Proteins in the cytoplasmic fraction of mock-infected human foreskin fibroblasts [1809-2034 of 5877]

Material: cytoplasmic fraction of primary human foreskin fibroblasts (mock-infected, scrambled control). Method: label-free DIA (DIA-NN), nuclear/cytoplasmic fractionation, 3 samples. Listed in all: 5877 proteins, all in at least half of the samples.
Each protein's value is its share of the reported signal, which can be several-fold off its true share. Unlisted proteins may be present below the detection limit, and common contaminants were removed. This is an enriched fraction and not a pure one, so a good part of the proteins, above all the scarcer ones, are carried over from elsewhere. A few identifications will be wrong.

GRSF1: 71 ppm, known location: mitochondrion and cytoplasm; TXLNA: 71 ppm; SCRIB: 71 ppm, known location: cell membrane and cell junction; CMBL: 71 ppm, known location: cytoplasm and cytosol; ARHGEF1: 71 ppm, known location: cytoplasm and membrane; MAP7D1: 71 ppm, known location: cytoplasm and cytoskeleton; PPM1F: 71 ppm; PSMB9: 71 ppm, known location: cytoplasm and nucleus; JPT2: 71 ppm, known location: cytoplasm and nucleus; EIF3M: 71 ppm, known location: cytoplasm; GLTP: 71 ppm, known location: cytoplasm; BROX: 71 ppm, known location: nucleus; TBL2: 71 ppm; DENND4C: 71 ppm, known location: cytoplasmic vesicle membrane and cell membrane; TTLL12: 71 ppm, known location: cytoplasm and midbody; SLC38A2: 70 ppm, known location: cell membrane; EPS8L2: 70 ppm, known location: cytoplasm and cell projection; CTSL: 70 ppm, known location: lysosome and apical cell membrane; DR1: 70 ppm, known location: nucleus; ARFGAP3: 70 ppm, known location: cytoplasm and Golgi; CLMP: 70 ppm, known location: cell junction and tight junction; Uncharacterized protein FLJ45252 (Q6ZSR9): 70 ppm; ACP2: 70 ppm, known location: lysosome.
TMSB10: 70 ppm, known location: cytoplasm and cytoskeleton; MFSD1: 70 ppm, known location: lysosome; DCN: 70 ppm, known location: secreted and extracellular space; SRPRA: 70 ppm, known location: endoplasmic reticulum; MEN1: 70 ppm, known location: nucleus; PI4K2A: 70 ppm, known location: Golgi and membrane raft; SCAMP4: 70 ppm, known location: membrane; GNAI3: 70 ppm, known location: cytoplasm and cell membrane; CNTNAP1: 70 ppm, known location: membrane and cell junction; ZSWIM8: 70 ppm, known location: cytoplasm and cytosol; UBE2O: 70 ppm, known location: cytoplasm and nucleus; CLNS1A: 70 ppm, known location: cytoplasm and cytosol; WASF2: 70 ppm, known location: cytoplasm and cytoskeleton; COL16A1: 70 ppm, known location: secreted and extracellular space; LXN: 70 ppm, known location: cytoplasm; ITGA4: 70 ppm, known location: membrane; EMC7: 69 ppm, known location: endoplasmic reticulum; GSTM2: 69 ppm, known location: cytoplasm; YTHDF2: 69 ppm, known location: cytoplasm and cytosol; MRPL15: 69 ppm, known location: mitochondrion; ARPP19: 69 ppm, known location: cytoplasm; MEMO1: 69 ppm; NPM3: 69 ppm, known location: nucleus and nucleolus.
ATXN10: 69 ppm, known location: cytoplasm and perinuclear region; SEPHS1: 69 ppm, known location: cell membrane and nucleus; INF2: 69 ppm, known location: cytoplasm and perinuclear region; CHP1: 69 ppm, known location: nucleus and cytoplasm; FAM50A: 69 ppm, known location: nucleus; APPL1: 69 ppm, known location: early endosome membrane and nucleus; CRTC1: 69 ppm, known location: cytoplasm and nucleus; PPP1R14B: 69 ppm, known location: cytoplasm; SPTLC2: 69 ppm, known location: endoplasmic reticulum; HACD2: 69 ppm, known location: endoplasmic reticulum; RETREG3: 69 ppm, known location: endoplasmic reticulum; MRPS26: 69 ppm, known location: mitochondrion; MAP1S: 69 ppm, known location: nucleus and cytoplasm; NFKB2: 68 ppm, known location: nucleus and cytoplasm; ADD3: 68 ppm, known location: cytoplasm and cytoskeleton; LAMB2: 68 ppm, known location: secreted and extracellular space; POLR2E: 68 ppm, known location: nucleus and nucleolus; ACSS2: 68 ppm, known location: cytoplasm and cytosol; PRRC2C: 68 ppm, known location: cytoplasm and stress granule; MAGED2: 68 ppm; DDRGK1: 68 ppm, known location: endoplasmic reticulum; ILF2: 68 ppm, known location: nucleus and nucleolus; WDFY1: 68 ppm, known location: early endosome.
CLASP1: 68 ppm, known location: cytoplasm and cytoskeleton; COX20: 68 ppm, known location: mitochondrion; PDXDC1: 68 ppm; ENOPH1: 68 ppm, known location: cytoplasm and nucleus; SKIC8: 68 ppm, known location: nucleus and cytoplasm; NELFCD: 68 ppm, known location: nucleus; LSM7: 68 ppm, known location: nucleus; AGFG1: 68 ppm, known location: nucleus and cytoplasmic vesicle; WASH3P/WASH2P: 68 ppm, known location: early endosome and early endosome membrane; ITPR3: 68 ppm, known location: endoplasmic reticulum and cytoplasmic vesicle; STIM1: 68 ppm, known location: cell membrane and endoplasmic reticulum; PPME1: 68 ppm; MRPL23: 68 ppm, known location: mitochondrion; MPST: 68 ppm, known location: cytoplasm and mitochondrion; TSC2: 67 ppm, known location: lysosome and cytoplasm; DAP3: 67 ppm, known location: mitochondrion; EML4: 67 ppm, known location: cytoplasm and cytoskeleton; PTMS: 67 ppm; TMEM63A: 67 ppm, known location: lysosome and early endosome membrane; CDC42EP2: 67 ppm, known location: endomembrane system and cytoplasm; NENF: 67 ppm, known location: secreted and extracellular space; SARNP: 67 ppm, known location: nucleus; CDH2: 67 ppm, known location: cell membrane and sarcolemma.
TCEA1: 67 ppm, known location: nucleus; ARMT1: 67 ppm; NDUFB11: 67 ppm, known location: mitochondrion; SCYL1: 67 ppm, known location: cytoplasm and cytoskeleton; OSBPL8: 67 ppm, known location: endoplasmic reticulum and nucleus; CLPTM1: 67 ppm, known location: membrane; UCHL3: 67 ppm, known location: cytoplasm; PACSIN2: 67 ppm, known location: cytoplasm and cytoskeleton; HNRNPH1: 67 ppm, known location: nucleus and nucleoplasm; FUBP3: 67 ppm, known location: nucleus; USP4: 67 ppm, known location: cytoplasm and nucleus; TBC1D17: 67 ppm, known location: cytoplasmic vesicle and autophagosome; MEAK7: 66 ppm, known location: membrane and cytoplasm; SH3GLB1: 66 ppm, known location: cytoplasm and Golgi; DHX38: 66 ppm, known location: nucleus; MCM7: 66 ppm, known location: nucleus and chromosome; ALAD: 66 ppm, known location: cytoplasm and cytosol; LAS1L: 66 ppm, known location: nucleus and nucleolus; MTHFD2: 66 ppm, known location: mitochondrion; SAE1: 66 ppm, known location: nucleus; ADSL: 66 ppm; LNPK: 66 ppm, known location: endoplasmic reticulum; LSM14A: 66 ppm, known location: cytoplasm and p-body.
CBX1: 66 ppm, known location: nucleus; SNTB1: 66 ppm, known location: cell membrane and sarcolemma; BCAR1: 66 ppm, known location: cell junction and focal adhesion; HRAS: 66 ppm, known location: cell membrane and Golgi; KPNA4: 66 ppm, known location: cytoplasm and nucleus; MRPS34: 66 ppm, known location: mitochondrion; HIBCH: 66 ppm, known location: mitochondrion; BLOC1S2: 66 ppm, known location: cytoplasm and cytoskeleton; RPA1: 66 ppm, known location: nucleus and pml body; GOLGA3: 66 ppm, known location: cytoplasm and Golgi; MMP2: 66 ppm, known location: secreted and extracellular space; SMIM20: 66 ppm, known location: mitochondrion and secreted; SLC25A13: 65 ppm, known location: mitochondrion; RAP2B: 65 ppm, known location: recycling endosome membrane; MRPS23: 65 ppm, known location: mitochondrion; CDC20: 65 ppm, known location: cytoplasm and cytoskeleton; CLDN11: 65 ppm, known location: cell junction and tight junction; KDSR: 65 ppm, known location: endoplasmic reticulum; FNTA: 65 ppm; EXOC2: 65 ppm, known location: midbody and midbody ring; EXOC4: 65 ppm, known location: midbody and midbody ring; WASHC3: 65 ppm, known location: early endosome; PTPN23: 65 ppm, known location: nucleus and cytoplasm.
GPSM1: 65 ppm, known location: cytoplasm and cytosol; ENO2: 65 ppm, known location: cytoplasm and cell membrane; RMDN1: 65 ppm, known location: cytoplasm and cytoskeleton; SF3B3: 65 ppm, known location: nucleus; TIMM44: 65 ppm, known location: mitochondrion; CCZ1B/CCZ1: 65 ppm, known location: lysosome; NUCB2: 65 ppm, known location: Golgi and membrane; DNAJB4: 65 ppm, known location: cytoplasm and cell membrane; DECR2: 65 ppm, known location: peroxisome; FRMPD3: 65 ppm; UMPS: 65 ppm; GNAQ: 65 ppm, known location: cell membrane and Golgi; CHMP1A: 64 ppm, known location: cytoplasm and endosome membrane; PHYKPL: 64 ppm, known location: mitochondrion; UBE2R2: 64 ppm; ARHGAP18: 64 ppm, known location: cytoplasm; FNDC3B: 64 ppm, known location: membrane; YIF1B: 64 ppm, known location: endoplasmic reticulum and Golgi; TMEM30A: 64 ppm, known location: membrane and cell membrane; CD2BP2: 64 ppm, known location: cytoplasm and nucleus; SERPINB1: 64 ppm, known location: secreted and cytoplasm; PMVK: 64 ppm, known location: cytoplasm and cytosol; SNX27: 64 ppm, known location: early endosome membrane and cytoplasm.
MRPL57: 64 ppm, known location: mitochondrion; TMEM106B: 64 ppm, known location: late endosome membrane and lysosome; MPV17: 64 ppm, known location: mitochondrion; TOMM70: 64 ppm, known location: mitochondrion; MOV10: 64 ppm, known location: cytoplasm and p-body; SHOC2: 64 ppm, known location: cytoplasm and nucleus; OSBP: 64 ppm, known location: cytoplasm and cytosol; NDUFA10: 64 ppm, known location: mitochondrion; CCDC9: 63 ppm; RBM4B/RBM4: 63 ppm, known location: nucleus and nucleolus; ACOX3: 63 ppm, known location: peroxisome; FKBP7: 63 ppm, known location: endoplasmic reticulum; MYO9B: 63 ppm, known location: cytoplasm and cell cortex; TOR1AIP2: 63 ppm, known location: endoplasmic reticulum and nucleus; CSNK2A2: 63 ppm, known location: nucleus and cytoplasm; NT5C2: 63 ppm, known location: cytoplasm and cytosol; NDUFA2: 63 ppm, known location: mitochondrion; PTGR3: 63 ppm, known location: peroxisome; ALCAM: 63 ppm, known location: cell membrane and cell projection; EPDR1: 63 ppm, known location: lysosome and secreted; SLC25A20: 63 ppm, known location: mitochondrion; CCN2: 63 ppm, known location: secreted and extracellular space; TRAPPC3: 63 ppm, known location: Golgi and endoplasmic reticulum.
CSNK2B: 63 ppm, known location: nucleus; ACY1: 63 ppm, known location: cytoplasm; ILVBL: 63 ppm, known location: endoplasmic reticulum; HNRNPH3: 63 ppm, known location: nucleus; JUNB: 63 ppm, known location: nucleus; PDE12: 63 ppm, known location: mitochondrion; PRPF8: 63 ppm, known location: nucleus; TRAM2: 63 ppm, known location: membrane; LYPLA2: 62 ppm, known location: cytoplasm; DDX54: 62 ppm, known location: nucleus and nucleolus; ADPRS: 62 ppm, known location: nucleus and cytoplasm; TIGAR: 62 ppm, known location: cytoplasm and nucleus; TMEM214: 62 ppm, known location: endoplasmic reticulum; MRPS7: 62 ppm, known location: mitochondrion; GHITM: 62 ppm, known location: mitochondrion; VKORC1: 62 ppm, known location: endoplasmic reticulum; MRPL21: 62 ppm, known location: mitochondrion; PCCB: 62 ppm, known location: mitochondrion; FAM98B: 62 ppm, known location: nucleus and cytoplasm; TRMT112: 62 ppm, known location: nucleus and nucleoplasm; MOXD1: 62 ppm, known location: endoplasmic reticulum; NUBPL: 62 ppm, known location: mitochondrion; PLXNB2: 62 ppm, known location: cell membrane.
VPS52: 62 ppm, known location: Golgi and endosome membrane; VPS39: 62 ppm, known location: cytoplasm and lysosome; MTOR: 62 ppm, known location: lysosome and endoplasmic reticulum; ARHGEF12: 62 ppm, known location: cytoplasm and membrane; ARFGAP1: 62 ppm, known location: cytoplasm and Golgi; CUL5: 62 ppm, known location: nucleus; NUMB: 62 ppm, known location: cell membrane and endosome membrane; LRRFIP2: 62 ppm; FUNDC2: 62 ppm, known location: mitochondrion and nucleus; RAB9A: 62 ppm, known location: cell membrane and endoplasmic reticulum; GALE: 62 ppm; SRPK2: 62 ppm, known location: cytoplasm and nucleus; TIAL1: 62 ppm, known location: nucleus and cytoplasm; PLAA: 61 ppm, known location: nucleus and cytoplasm; PARP4: 61 ppm, known location: cytoplasm and nucleus; ABHD10: 61 ppm, known location: mitochondrion; CAP2: 61 ppm, known location: cell membrane; CROCC: 61 ppm, known location: cytoplasm and cytoskeleton; CNRIP1: 61 ppm.